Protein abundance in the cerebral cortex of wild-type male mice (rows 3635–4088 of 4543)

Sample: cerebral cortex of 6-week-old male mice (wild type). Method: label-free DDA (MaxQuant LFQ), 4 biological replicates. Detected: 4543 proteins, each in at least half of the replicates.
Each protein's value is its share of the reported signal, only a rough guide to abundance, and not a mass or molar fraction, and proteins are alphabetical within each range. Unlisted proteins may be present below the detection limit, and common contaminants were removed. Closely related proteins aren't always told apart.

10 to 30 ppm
Gene name	Accession	Protein
Aatk	Q80YE4	Serine/threonine-protein kinase LMTK1
Abcd2	Q61285	ATP-binding cassette sub-family D member 2
Abcg2	Q7TMS5	Broad substrate specificity ATP-binding cassette transporter ABCG2
Abhd3	Q91ZH7	Phospholipase ABHD3
Acan	Q61282	Aggrecan core protein
Acbd5	Q5XG73	Acyl-CoA-binding domain-containing protein 5
Ache	P21836	Acetylcholinesterase
Acin1	Q9JIX8	Apoptotic chromatin condensation inducer in the nucleus
Acox3	Q9EPL9	Peroxisomal acyl-coenzyme A oxidase 3
Adgrl2	Q8JZZ7	Adhesion G protein-coupled receptor L2
Adhfe1	Q8R0N6	Hydroxyacid-oxoacid transhydrogenase, mitochondrial
Adi1	Q99JT9	Acireductone dioxygenase
Afg1l	Q3V384	AFG1-like ATPase
Akap8l	Q9R0L7	A-kinase anchor protein 8-like
Alg10b	Q3UGP8	Dol-P-Glc:Glc(2)Man(9)GlcNAc(2)-PP-Dol alpha-1,2-glucosyltransferase
Als2	Q920R0	Alsin
Amdhd2	Q8JZV7	N-acetylglucosamine-6-phosphate deacetylase
Ampd3	O08739	AMP deaminase 3
Ankrd28	Q505D1	Serine/threonine-protein phosphatase 6 regulatory ankyrin repeat subunit A
Anln	Q8K298	Anillin
Ano8	Q6PB70	Anoctamin-8
Apod	P51910	Apolipoprotein D
Arfgap3	Q9D8S3	ADP-ribosylation factor GTPase-activating protein 3
Arhgap25	Q8BYW1	Rho GTPase-activating protein 25
Armcx3	Q8BHS6	Armadillo repeat-containing X-linked protein 3
Armh3	Q6PD19	Armadillo-like helical domain-containing protein 3
Arvcf	P98203	Splicing regulator ARVCF
Arxes2/Arxes1	C0HK80	Adipocyte-related X-chromosome expressed sequence 2
As3mt	Q91WU5	Arsenite methyltransferase
Asphd1	Q2TA57	Aspartate beta-hydroxylase domain-containing protein 1
Atp6v0a2	P15920	V-type proton ATPase 116 kDa subunit a 2
Atp8a2	P98200	Phospholipid-transporting ATPase IB
Atrn	Q9WU60	Attractin
Atrx	Q61687	Transcriptional regulator ATRX
B2m	P01887	Beta-2-microglobulin
Bcar1	Q61140	Breast cancer anti-estrogen resistance protein 1
Borcs5	Q9D920	BLOC-1-related complex subunit 5
Brinp2	Q6DFY8	BMP/retinoic acid-inducible neural-specific protein 2
Brox	Q8K2Q7	BRO1 domain-containing protein BROX
Bsdc1	Q80Y55	BSD domain-containing protein 1
C1qtnf4	Q8R066	Complement C1q tumor necrosis factor-related protein 4
Ca14	Q9WVT6	Carbonic anhydrase 14
Cacna1c/Cacna1d	Q01815	Voltage-dependent L-type calcium channel subunit alpha-1C
Cars2	Q8BYM8	Probable cysteine--tRNA ligase, mitochondrial
Ccar1	Q8CH18	Cell division cycle and apoptosis regulator protein 1
Ccdc43	Q9CR29	Coiled-coil domain-containing protein 43
Ccdc51	Q3URS9	Mitochondrial potassium channel
Ccdc85a	Q5SP85	Coiled-coil domain-containing protein 85A
Ccdc92	Q8VDN4	Coiled-coil domain-containing protein 92
Ccm2	Q8K2Y9	Cerebral cavernous malformations protein 2 homolog
Cdc16	Q8R349	Cell division cycle protein 16 homolog
Cdh4	P39038	Cadherin-4
Chmp1a	Q921W0	Charged multivesicular body protein 1a
Clcc1	Q99LI2	Chloride channel CLIC-like protein 1
Cldn12	Q9ET43	Claudin-12
Clptm1l	Q8BXA5	Lipid scramblase CLPTM1L
Clstn3	Q99JH7	Calsyntenin-3
Cmtr1	Q9DBC3	Cap-specific mRNA (nucleoside-2'-O-)-methyltransferase 1
Cnbp	P53996	CCHC-type zinc finger nucleic acid binding protein
Cnot7	Q60809	CCR4-NOT transcription complex subunit 7
Cnot9	Q9JKY0	CCR4-NOT transcription complex subunit 9
Cntnap4	Q99P47	Contactin-associated protein-like 4
Cog4	Q8R1U1	Conserved oligomeric Golgi complex subunit 4
Col1a1	P11087	Collagen alpha-1(I) chain
Commd2	Q8BXC6	COMM domain-containing protein 2
Coq3	Q8BMS4	Ubiquinone biosynthesis O-methyltransferase, mitochondrial
Coq5	Q9CXI0	2-methoxy-6-polyprenyl-1,4-benzoquinol methylase, mitochondrial
Coq6	Q8R1S0	Ubiquinone biosynthesis monooxygenase COQ6, mitochondrial
Cpeb4	Q7TN98	Cytoplasmic polyadenylation element-binding protein 4
Cpne2	P59108	Copine-2
Cpne9	Q1RLL3	Copine-9
Cpsf7	Q8BTV2	Cleavage and polyadenylation specificity factor subunit 7
Cr1l	Q64735	Complement component receptor 1-like protein
Crot	Q9DC50	Peroxisomal carnitine O-octanoyltransferase
Crtac1	Q8R555	Cartilage acidic protein 1
Cryzl2	Q3UNZ8	Quinone oxidoreductase-like protein 2
Csmd1/Csmd3	Q923L3	CUB and sushi domain-containing protein 1
Csnk1g1	Q8BTH8	Casein kinase I isoform gamma-1
Cspg4	Q8VHY0	Chondroitin sulfate proteoglycan 4
Cstf3	Q99LI7	Cleavage stimulation factor subunit 3
Ctbp2	P56546	C-terminal-binding protein 2
Cuedc2	Q9CXX9	CUE domain-containing protein 2
Daam2	Q80U19	Disheveled-associated activator of morphogenesis 2
Daglb	Q91WC9	Diacylglycerol lipase-beta
Dapk1	Q80YE7	Death-associated protein kinase 1
Dcaf8	Q8N7N5	DDB1- and CUL4-associated factor 8
Ddx46	Q569Z5	Probable ATP-dependent RNA helicase DDX46
Degs1	O09005	Sphingolipid delta(4)-desaturase DES1
Dhdh	Q9DBB8	Trans-1,2-dihydrobenzene-1,2-diol dehydrogenase
Dhrs7b	Q99J47	Dehydrogenase/reductase SDR family member 7B
Dmwd	Q08274	Dystrophia myotonica WD repeat-containing protein
Dmxl1	Q6PNC0	DmX-like protein 1
Dnajc19	Q9CQV7	Mitochondrial import inner membrane translocase subunit TIM14
Dock7	Q8R1A4	Dedicator of cytokinesis protein 7
Dtnb	O70585	Dystrobrevin beta
Dus3l	Q91XI1	tRNA-dihydrouridine(47) synthase [NAD(P)(+)]-like
Eefsec	Q9JHW4	Selenocysteine-specific elongation factor
Efnb1	P52795	Ephrin-B1
Eif2a	Q8BJW6	Eukaryotic translation initiation factor 2A
Eif2b4	Q61749	Translation initiation factor eIF2B subunit delta
Eif2b5	Q8CHW4	Translation initiation factor eIF2B subunit epsilon
Elp5	Q99L85	Elongator complex protein 5
Emc10	Q3TAS6	ER membrane protein complex subunit 10
Emc4	Q9CZX9	ER membrane protein complex subunit 4
Eml4	Q3UMY5	Echinoderm microtubule-associated protein-like 4
Ephb3	P54754	Ephrin type-B receptor 3
Erg28	Q9ERY9	Ergosterol biosynthetic protein 28 homolog
Ergic2	Q9CR89	Endoplasmic reticulum-Golgi intermediate compartment protein 2
Ergic3	Q9CQE7	Endoplasmic reticulum-Golgi intermediate compartment protein 3
Ermp1	Q3UVK0	Endoplasmic reticulum metallopeptidase 1
Esyt1	Q3U7R1	Extended synaptotagmin-1
Etnk1	Q9D4V0	Ethanolamine kinase 1
Fads2	Q9Z0R9	Acyl-CoA 6-desaturase
Faf1	P54731	FAS-associated factor 1
Fam107a	Q78TU8	Actin-associated protein FAM107A
Fam210a	Q8BGY7	Protein FAM210A
Fam219a	Q9D772	Protein FAM219A
Fam98a	Q3TJZ6	Protein FAM98A
Fbxo6	Q9QZN4	F-box only protein 6
Fbxo7	Q3U7U3	F-box only protein 7
Fgf1	P61148	Fibroblast growth factor 1
Fhit	O89106	Bis(5'-adenosyl)-triphosphatase
Fkbp15	Q6P9Q6	FK506-binding protein 15
Fkbp5	Q64378	Peptidyl-prolyl cis-trans isomerase FKBP5
Flii	Q9JJ28	Protein flightless-1 homolog
Flnb	Q80X90	Filamin-B
Flrt2	Q8BLU0	Leucine-rich repeat transmembrane protein FLRT2
Fn1	P11276	Fibronectin
Fntb	Q8K2I1	Protein farnesyltransferase subunit beta
Folh1	O35409	Glutamate carboxypeptidase 2
Fto	Q8BGW1	Alpha-ketoglutarate-dependent dioxygenase FTO
Fxyd1	Q9Z239	Phospholemman
Gabra4	Q9D6F4	Gamma-aminobutyric acid receptor subunit alpha-4
Gabrd	P22933	Gamma-aminobutyric acid receptor subunit delta
Gale	Q8R059	UDP-glucose 4-epimerase
Galk2	Q68FH4	N-acetylgalactosamine kinase
Gatb	Q99JT1	Glutamyl-tRNA(Gln) amidotransferase subunit B, mitochondrial
Gca	Q8VC88	Grancalcin
Gdpgp1	Q3TLS3	GDP-D-glucose phosphorylase 1
Get1	Q8K0D7	Guided entry of tail-anchored proteins factor 1
Gfer	P56213	FAD-linked sulfhydryl oxidase ALR
Gfpt1	P47856	Glutamine--fructose-6-phosphate aminotransferase [isomerizing] 1
Gm2a	Q60648	Ganglioside GM2 activator
Golga7	Q91W53	Golgin subfamily A member 7
Golm2	Q6P2L7	Protein GOLM2
Gpc6	Q9R087	Glypican-6
Grcc10	O35127	Protein C10
Grik2	P39087	Glutamate receptor ionotropic, kainate 2
Grik3	B1AS29	Glutamate receptor ionotropic, kainate 3
Grk3	Q3UYH7	G protein-coupled receptor kinase 3
Hacd2	Q9D3B1	Very-long-chain (3R)-3-hydroxyacyl-CoA dehydratase 2
Haghl	Q9DB32	Hydroxyacylglutathione hydrolase-like protein
Hax1	O35387	HCLS1-associated protein X-1
Hbs1l	Q69ZS7	HBS1-like protein
Hdac1	O09106	Histone deacetylase 1
Hdhd5	Q91WM2	Haloacid dehalogenase-like hydrolase domain-containing 5
Hectd1	Q69ZR2	E3 ubiquitin-protein ligase HECTD1
Hectd3	Q3U487	E3 ubiquitin-protein ligase HECTD3
Hecw1	Q8K4P8	E3 ubiquitin-protein ligase HECW1
Hikeshi	Q9DD02	Protein Hikeshi
Hm13	Q9D8V0	Signal peptide peptidase
Hmga1	P17095	High mobility group protein HMG-I/HMG-Y
Hmgn5	Q9JL35	High mobility group nucleosome-binding domain-containing protein 5
Hsd11b1	P50172	11-beta-hydroxysteroid dehydrogenase 1
Hsd17b7	O88736	3-keto-steroid reductase/17-beta-hydroxysteroid dehydrogenase 7
Iah1	Q9DB29	Isoamyl acetate-hydrolyzing esterase 1 homolog
Ids	Q08890	Iduronate 2-sulfatase
Ik	Q9Z1M8	Protein Red
Ilvbl	Q8BU33	2-hydroxyacyl-CoA lyase 2
Ipo4	Q8VI75	Importin-4
Iqcb1	Q8BP00	IQ calmodulin-binding motif-containing protein 1
Isg15	Q64339	Ubiquitin-like protein ISG15
Itpr3	P70227	Inositol 1,4,5-trisphosphate-gated calcium channel ITPR3
Kcna3	P16390	Potassium voltage-gated channel subfamily A member 3
Kcna6	Q61923	Potassium voltage-gated channel subfamily A member 6
Kdsr	Q6GV12	3-ketodihydrosphingosine reductase
Kif5a	P33175	Kinesin heavy chain isoform 5A
Klhl22	Q99JN2	Kelch-like protein 22
Ksr1	Q61097	Kinase suppressor of Ras 1
Lama4	P97927	Laminin subunit alpha-4
Lamp5	Q9D387	Lysosome-associated membrane glycoprotein 5
Lars2	Q8VDC0	Probable leucine--tRNA ligase, mitochondrial
Lclat1	Q3UN02	Lysocardiolipin acyltransferase 1
Lcp1	Q61233	Plastin-2
Ldah	Q8BVA5	Lipid droplet-associated hydrolase
Lmcd1	Q8VEE1	LIM and cysteine-rich domains protein 1
Lpcat3	Q91V01	Lysophospholipid acyltransferase 5
Lrfn1	Q2WF71	Leucine-rich repeat and fibronectin type III domain-containing protein 1
Lrrc8c	Q8R502	Volume-regulated anion channel subunit LRRC8C
Lrrc8d	Q8BGR2	Volume-regulated anion channel subunit LRRC8D
Lrrfip2	Q91WK0	Leucine-rich repeat flightless-interacting protein 2
Lsm14a	Q8K2F8	Protein LSM14 homolog A
Luc7l	Q9CYI4	Putative RNA-binding protein Luc7-like 1
Luc7l3	Q5SUF2	Luc7-like protein 3
Luzp1	Q8R4U7	Leucine zipper protein 1
Lyst	P97412	Lysosomal-trafficking regulator
Map4k4	P97820	Mitogen-activated protein kinase kinase kinase kinase 4
Matk	P41242	Megakaryocyte-associated tyrosine-protein kinase
Mb21d2	Q8C525	Nucleotidyltransferase MB21D2
Mdga2	P60755	MAM domain-containing glycosylphosphatidylinositol anchor protein 2
Memo1	Q91VH6	Protein MEMO1
Miga2	Q8BK03	Mitoguardin 2
Mindy2	Q6PDI6	Ubiquitin carboxyl-terminal hydrolase MINDY-2
Mios	Q8VE19	GATOR2 complex protein MIOS
Mmp17	Q9R0S3	Matrix metalloproteinase-17
Mob2	Q8VI63	MOB kinase activator 2
Mocs3	A2BDX3	Adenylyltransferase and sulfurtransferase MOCS3
Mrpl1	Q99N96	Large ribosomal subunit protein uL1m
Mrpl11	Q9CQF0	Large ribosomal subunit protein uL11m
Mrpl13	Q9D1P0	Large ribosomal subunit protein uL13m
Mrpl16	Q99N93	Large ribosomal subunit protein uL16m
Mrpl19	Q9D338	Large ribosomal subunit protein bL19m
Mrpl21	Q9D1N9	Large ribosomal subunit protein bL21m
Mrpl23	O35972	Large ribosomal subunit protein uL23m
Mrpl3	Q99N95	Large ribosomal subunit protein uL3m
Mrpl40	Q9Z2Q5	Large ribosomal subunit protein mL40
Mrpl41	Q9CQN7	Large ribosomal subunit protein mL41
Mrpl9	Q99N94	Large ribosomal subunit protein bL9m
Mrps14	Q9CR88	Small ribosomal subunit protein uS14m
Mrps21	P58059	Small ribosomal subunit protein bS21m
Mrps24	Q9CQV5	Small ribosomal subunit protein uS3m
Mrs2	Q5NCE8	Magnesium transporter MRS2 homolog, mitochondrial
Msrb2	Q78J03	Methionine-R-sulfoxide reductase B2, mitochondrial
Mta1	Q8K4B0	Metastasis-associated protein MTA1
Mta3	Q924K8	Metastasis-associated protein MTA3
Mtss2	Q6P9S0	Protein MTSS 2
Mturn	Q8CGA4	Maturin
Myl9	Q9CQ19	Myosin regulatory light polypeptide 9
Myo9b	Q9QY06	Unconventional myosin-IXb
Naa20	P61600	N-alpha-acetyltransferase 20
Naa35	Q6PHQ8	N-alpha-acetyltransferase 35, NatC auxiliary subunit
Nars2	Q8BGV0	Asparaginyl-tRNA synthetase
Nat8l	Q3UGX3	N-acetylaspartate synthetase
Nav1	Q8CH77	Neuron navigator 1
Ndufaf1	Q9CWX2	Complex I intermediate-associated protein 30, mitochondrial
Necap2	Q9D1J1	Adaptin ear-binding coat-associated protein 2
Nek7	Q9ES74	Serine/threonine-protein kinase Nek7
Nell2	Q61220	Protein kinase C-binding protein NELL2
Nfix	P70257	Nuclear factor 1 X-type
Nhlrc2	Q8BZW8	NHL repeat-containing protein 2
Niban2	Q8R1F1	Protein Niban 2
Nlrx1	Q3TL44	NLR family member X1
Nolc1	E9Q5C9	Nucleolar and coiled-body phosphoprotein 1
Nos1ap	Q9D3A8	Carboxyl-terminal PDZ ligand of neuronal nitric oxide synthase protein
Nrp1	P97333	Neuropilin-1
Nsun2	Q1HFZ0	RNA cytosine C(5)-methyltransferase NSUN2
Ntng2	Q8R4F1	Netrin-G2
Nub1	P54729	NEDD8 ultimate buster 1
Nucb2	P81117	Nucleobindin-2
Nudcd2	Q9CQ48	NudC domain-containing protein 2
Nup133	Q8R0G9	Nuclear pore complex protein Nup133
Nup37	Q9CWU9	Nucleoporin Nup37
Odr4	Q4PJX1	Protein odr-4 homolog
Ogfrl1	Q8VE52	Opioid growth factor receptor-like protein 1
Ophn1	Q99J31	Oligophrenin-1
Osbp2	Q5QNQ6	Oxysterol-binding protein 2
Osbpl10	S4R1M9	Oxysterol-binding protein-related protein 10
Pacsin3	Q99JB8	Protein kinase C and casein kinase II substrate protein 3
Pank4	Q80YV4	4'-phosphopantetheine phosphatase
Parp1	P11103	Poly [ADP-ribose] polymerase 1
Pars2	Q8CFI5	Probable proline--tRNA ligase, mitochondrial
Parva	Q9EPC1	Alpha-parvin
Pde10a	Q8CA95	cAMP and cAMP-inhibited cGMP 3',5'-cyclic phosphodiesterase 10A
Pde4a	O89084	3',5'-cyclic-AMP phosphodiesterase 4A
Pde8b	E9Q4S1	High affinity cAMP-specific and IBMX-insensitive 3',5'-cyclic phosphodiesterase 8B
Pds5b	Q4VA53	Sister chromatid cohesion protein PDS5 homolog B
Pdzd8	B9EJ80	PDZ domain-containing protein 8
Penk	P22005	Proenkephalin-A
Pex5	O09012	Peroxisomal targeting signal 1 receptor
Pgm2	Q7TSV4	Phosphopentomutase
Phka1	P18826	Phosphorylase b kinase regulatory subunit alpha, skeletal muscle isoform
Pigt	Q8BXQ2	GPI-anchor transamidase component PIGT
Pik3r1	P26450	Phosphatidylinositol 3-kinase regulatory subunit alpha
Pin4	Q9CWW6	Peptidyl-prolyl cis-trans isomerase NIMA-interacting 4
Pip4p1	Q3TWL2	Type 1 phosphatidylinositol 4,5-bisphosphate 4-phosphatase
Pir	Q9D711	Pirin
Pkig	O70139	cAMP-dependent protein kinase inhibitor gamma
Pla2g15	Q8VEB4	Lysosomal phospholipase A and acyltransferase
Pla2g7	Q60963	Platelet-activating factor acetylhydrolase
Plcb3	P51432	1-phosphatidylinositol 4,5-bisphosphate phosphodiesterase beta-3
Plekha6	Q7TQG1	Pleckstrin homology domain-containing family A member 6
Plrg1	Q922V4	Pleiotropic regulator 1
Pnkd	Q69ZP3	Probable thioesterase PNKD
Poldip3	Q8BG81	Polymerase delta-interacting protein 3
Pomgnt2	Q8BW41	Protein O-linked-mannose beta-1,4-N-acetylglucosaminyltransferase 2
Ppm1l	Q8BHN0	Protein phosphatase 1L
Ppp1r16a	Q923M0	Protein phosphatase 1 regulatory subunit 16A
Ppp4c	P97470	Serine/threonine-protein phosphatase 4 catalytic subunit
Prcp	Q7TMR0	Lysosomal Pro-X carboxypeptidase
Prkaa1	Q5EG47	5'-AMP-activated protein kinase catalytic subunit alpha-1
Prkci	Q62074	Protein kinase C iota type
Prom1	O54990	Prominin-1
Prpf40a	Q9R1C7	Pre-mRNA-processing factor 40 homolog A
Prpf6	Q91YR7	Pre-mRNA-processing factor 6
Prr7	Q3V0I2	Proline-rich protein 7
Ptgfrn	Q9WV91	Prostaglandin F2 receptor negative regulator
Ptma	P26350	Prothymosin alpha
Ptprn	Q60673	Receptor-type tyrosine-protein phosphatase-like N
Q9CYI0	Q9CYI0	Protein Njmu-R1
Q9D9H8	Q9D9H8	Mitochondrial protein C2orf69 homolog
Qrsl1	Q9CZN8	Glutamyl-tRNA(Gln) amidotransferase subunit A, mitochondrial
Rab11a	P62492	Ras-related protein Rab-11A
Rab22a	P35285	Ras-related protein Rab-22A
Rab27b	Q99P58	Ras-related protein Rab-27B
Rab3ip	Q68EF0	Rab-3A-interacting protein
Rabgap1l	A6H6A9	Rab GTPase-activating protein 1-like
Ralyl	Q8BTF8	RNA-binding Raly-like protein
Ramac	Q9CQY2	RNA guanine-N7 methyltransferase activating subunit
Rbfox1	Q9JJ43	RNA binding protein fox-1 homolog 1
Rbm15	Q0VBL3	RNA-binding protein 15
Rbm17	Q8JZX4	Splicing factor 45
Rcc1	Q8VE37	Regulator of chromosome condensation
Rell2	Q8BRJ3	RELT-like protein 2
Reps1	O54916	RalBP1-associated Eps domain-containing protein 1
Retreg3	Q9CQV4	Reticulophagy regulator 3
Rgs12	Q8CGE9	Regulator of G-protein signaling 12
Rhof	Q8BYP3	Rho-related GTP-binding protein RhoF
Rims3	Q80U57	Regulating synaptic membrane exocytosis protein 3
Ripor1	Q68FE6	Rho family-interacting cell polarization regulator 1
Rlbp1	Q9Z275	Retinaldehyde-binding protein 1
Rmc1	Q8VC42	Regulator of MON1-CCZ1 complex
Rmnd5a	Q80YQ8	E3 ubiquitin-protein ligase RMND5A
Rnf170	Q8CBG9	E3 ubiquitin-protein ligase RNF170
Rnf7	Q9WTZ1	RING-box protein 2
Rprd1a	Q8VDS4	Regulation of nuclear pre-mRNA domain-containing protein 1A
Rtn4ip1	Q924D0	NAD(P)H oxidoreductase RTN4IP1, mitochondrial
Ryr3	A2AGL3	Ryanodine receptor 3
S100a10	P08207	Protein S100-A10
S100a16	Q9D708	Protein S100-A16
Sardh	Q99LB7	Sarcosine dehydrogenase, mitochondrial
Sart1	Q9Z315	U4/U6.U5 tri-snRNP-associated protein 1
Scn3b	Q8BHK2	Sodium channel regulatory subunit beta-3
Scn8a	Q9WTU3	Sodium channel protein type 8 subunit alpha
Scn9a	Q62205	Sodium channel protein type 9 subunit alpha
Scrn2	Q8VCA8	Secernin-2
Sdhaf4	Q8BTE0	Succinate dehydrogenase assembly factor 4, mitochondrial
Sec62	Q8BU14	Translocation protein SEC62
Sec63	Q8VHE0	Translocation protein SEC63 homolog
Selenoo	Q9DBC0	Protein adenylyltransferase SelO, mitochondrial
Sema4b	Q62179	Semaphorin-4B
Sephs2	P97364	Selenide, water dikinase 2
Serpini1	O35684	Neuroserpin
Sfr1	Q8BP27	Swi5-dependent recombination DNA repair protein 1 homolog
Sgpl1	Q8R0X7	Sphingosine-1-phosphate lyase 1
Sh2d5	Q8JZW5	SH2 domain-containing protein 5
Shc3	Q61120	SHC-transforming protein 3
Sirt3	Q8R104	NAD-dependent protein deacetylase sirtuin-3
Slc16a7	O70451	Monocarboxylate transporter 2
Slc23a2	Q9EPR4	Solute carrier family 23 member 2
Slc25a14	Q9Z2B2	Brain mitochondrial carrier protein 1
Slc25a32	Q8BMG8	Solute carrier family 25 member 32
Slc25a44	Q8BGF9	Solute carrier family 25 member 44
Slc29a2	Q61672	Equilibrative nucleoside transporter 2
Slc4a7	Q8BTY2	Sodium bicarbonate cotransporter 3
Slc9a7	Q8BLV3	Sodium/hydrogen exchanger 7
Slco1c1	Q9ERB5	Solute carrier organic anion transporter family member 1C1
Slitrk5	Q810B7	SLIT and NTRK-like protein 5
Sltm	Q8CH25	SAFB-like transcription modulator
Smarca2	Q6DIC0	SWI/SNF-related matrix-associated actin-dependent regulator of chromatin subfamily A member 2
Smarca5	Q91ZW3	SWI/SNF-related matrix-associated actin-dependent regulator of chromatin subfamily A member 5
Smc1a	Q9CU62	Structural maintenance of chromosomes protein 1A
Smcr8	Q3UMB5	Guanine nucleotide exchange protein SMCR8
Snap23	O09044	Synaptosomal-associated protein 23
Snapin	Q9Z266	SNARE-associated protein Snapin
Sncg	Q9Z0F7	Gamma-synuclein
Snx17	Q8BVL3	Sorting nexin-17
Son	Q9QX47	Protein SON
Sorl1	O88307	Sortilin-related receptor
Spcs3	Q6ZWQ7	Signal peptidase complex subunit 3
Sphk2	Q9JIA7	Sphingosine kinase 2
Spin1	Q61142	Spindlin-1
Spryd7	Q3TFQ1	SPRY domain-containing protein 7
Spta1	P08032	Spectrin alpha chain, erythrocytic 1
Sqor	Q9R112	Sulfide:quinone oxidoreductase, mitochondrial
Sra1	Q80VJ2	Steroid receptor RNA activator 1
Srp19	Q9D7A6	Signal recognition particle 19 kDa protein
Srpk1	O70551	SRSF protein kinase 1
Srprb	P47758	Signal recognition particle receptor subunit beta
Ssrp1	Q08943	FACT complex subunit SSRP1
St8sia3	Q64689	Alpha-N-acetylneuraminate alpha-2,8-sialyltransferase ST8SIA3
Stambp	Q9CQ26	STAM-binding protein
Stau1	Q9Z108	Double-stranded RNA-binding protein Staufen homolog 1
Stau2	Q8CJ67	Double-stranded RNA-binding protein Staufen homolog 2
Stk38l	Q7TSE6	Serine/threonine-protein kinase 38-like
Strada	Q3UUJ4	STE20-related kinase adapter protein alpha
Stx4	P70452	Syntaxin-4
Stx8	O88983	Syntaxin-8
Stxbp3	Q60770	Syntaxin-binding protein 3
Sun1	Q9D666	SUN domain-containing protein 1
Supt16h	Q920B9	FACT complex subunit SPT16
Surf1	P09925	Surfeit locus protein 1
Tars2	Q3UQ84	Threonine--tRNA ligase, mitochondrial
Tbc1d15	Q9CXF4	TBC1 domain family member 15
Tbc1d5	Q80XQ2	TBC1 domain family member 5
Tbck	Q8BM85	TBC domain-containing protein kinase-like protein
Tesc	Q9JKL5	Calcineurin B homologous protein 3
Tgm2	P21981	Protein-glutamine gamma-glutamyltransferase 2
Thoc2	B1AZI6	THO complex subunit 2
Tiam1	Q60610	Rho guanine nucleotide exchange factor TIAM1
Tkfc	Q8VC30	Triokinase/FMN cyclase
Tlcd4	Q8CGF5	TLC domain-containing protein 4
Tmed8	Q3UHI4	Protein TMED8
Tmem119	Q8R138	Transmembrane protein 119
Tmem160	Q9D938	Transmembrane protein 160
Tmem201	A2A8U2	Transmembrane protein 201
Tmem245	B1AZA5	Transmembrane protein 245
Tmem9	Q9CR23	Proton-transporting V-type ATPase complex assembly regulator TMEM9
Tp53bp1	P70399	TP53-binding protein 1
Tpbg	Q9Z0L0	Trophoblast glycoprotein
Tpd52l1	O54818	Tumor protein D53
Tsc1	Q9EP53	Hamartin
Ttc19	Q8CC21	Tetratricopeptide repeat protein 19, mitochondrial
Ttc39c	Q8VE09	Tetratricopeptide repeat protein 39C
Tubgcp2	Q921G8	Gamma-tubulin complex component 2
Tubgcp3	P58854	Gamma-tubulin complex component 3
Tubgcp6	G5E8P0	Gamma-tubulin complex component 6
Txndc9	Q9CQ79	Thioredoxin domain-containing protein 9
U2surp	Q6NV83	U2 snRNP-associated SURP motif-containing protein
Uap1l1	Q3TW96	UDP-N-acetylhexosamine pyrophosphorylase-like protein 1
Ubap1	Q8BH48	Ubiquitin-associated protein 1
Ube2d3	P61079	Ubiquitin-conjugating enzyme E2 D3
Ube2j1	Q9JJZ4	Ubiquitin-conjugating enzyme E2 J1
Ube2r2	Q6ZWZ2	Ubiquitin-conjugating enzyme E2 R2
Ube3b	Q9ES34	Ubiquitin-protein ligase E3B
Ubl3	Q9Z2M6	Ubiquitin-like protein 3
Ubl7	Q91W67	Ubiquitin-like protein 7
Ubr3	Q5U430	E3 ubiquitin-protein ligase UBR3
Ubxn4	Q8VCH8	UBX domain-containing protein 4
Ufl1	Q8CCJ3	E3 UFM1-protein ligase 1
Ufsp2	Q99K23	Ufm1-specific protease 2
Ugt8	Q64676	2-hydroxyacylsphingosine 1-beta-galactosyltransferase
Upf2	A2AT37	Regulator of nonsense transcripts 2
Urm1	Q9D2P4	Ubiquitin-related modifier 1
Usp11	Q99K46	Ubiquitin carboxyl-terminal hydrolase 11
Usp19	Q3UJD6	Ubiquitin carboxyl-terminal hydrolase 19
Usp30	Q3UN04	Ubiquitin carboxyl-terminal hydrolase 30
Usp39	Q3TIX9	Ubiquitin carboxyl-terminal hydrolase 39
Uvrag	Q8K245	UV radiation resistance-associated protein
Vasp	P70460	Vasodilator-stimulated phosphoprotein
Vps35l	Q8BWQ6	VPS35 endosomal protein-sorting factor-like
Vps41	Q5KU39	Vacuolar protein sorting-associated protein 41 homolog
Vps4b	P46467	Vacuolar protein sorting-associated protein 4B
Vwa1	Q8R2Z5	von Willebrand factor A domain-containing protein 1
Washc5	Q8C2E7	WASH complex subunit 5
Wdr5	P61965	WD repeat-containing protein 5
Wnk1	P83741	Serine/threonine-protein kinase WNK1
Wwox	Q91WL8	WW domain-containing oxidoreductase
Xrn2	Q9DBR1	5'-3' exoribonuclease 2
Ylpm1	Q9R0I7	YLP motif-containing protein 1
Zdhhc17	Q80TN5	Palmitoyltransferase ZDHHC17
Znf512	Q69Z99	Zinc finger protein 512
Znf638	Q61464	Zinc finger protein 638
Znrd2	P56873	Protein ZNRD2
Zzef1	Q5SSH7	Zinc finger ZZ-type and EF-hand domain-containing protein 1